MPP6 MAGUK p55 subfamily member 6 in Homo sapiens

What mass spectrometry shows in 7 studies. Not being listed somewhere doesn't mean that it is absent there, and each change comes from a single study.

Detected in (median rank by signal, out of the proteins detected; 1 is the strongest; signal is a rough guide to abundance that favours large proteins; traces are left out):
  NALM-6 cells; #1700 of 8100 (1 study)
  ReN-derived astrocytes; #1500 of 2300 (1 study)
  CHME3 cells; #2400 of 3800 (1 study)
  brain microvascular endothelial cells; #3200 of 5100 (2 studies, 3100 to 3300)

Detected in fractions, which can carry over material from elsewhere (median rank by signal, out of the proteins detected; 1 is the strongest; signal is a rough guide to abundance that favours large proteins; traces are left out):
  HIPEC cells, extracellular vesicles; #230 of 2200 (1 study)
  HIPEC cells, extracellular vesicles (Homo sapiens with Human betaherpesvirus 5); #330 of 2300 (1 study)

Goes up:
  pancreatic cells differentiated in vitro from human embryonic stem cell line HUES8; day 59 duct-like organoids vs day 13 pancreatic progenitors: 1.8× (n=3)